**Lcp2, Larval cuticle protein 2, Drosophila melanogaster**

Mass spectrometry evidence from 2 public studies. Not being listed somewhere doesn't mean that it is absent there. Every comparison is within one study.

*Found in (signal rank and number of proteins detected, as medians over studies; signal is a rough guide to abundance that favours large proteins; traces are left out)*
prepupa: rank 2 of 6900 (1 study)
larva: rank 23 of 5100 (2 studies, 3 to 43)

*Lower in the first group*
adult female Drosophila melanogaster at day 4 | Lsp2 RNAi vs lacZ RNAi control | 1.5× (n=6)
whole third instar Drosophila melanogaster larvae | POLγ exonuclease-deficient mtDNA mutator vs tamas wild-type control | 2× (n=4)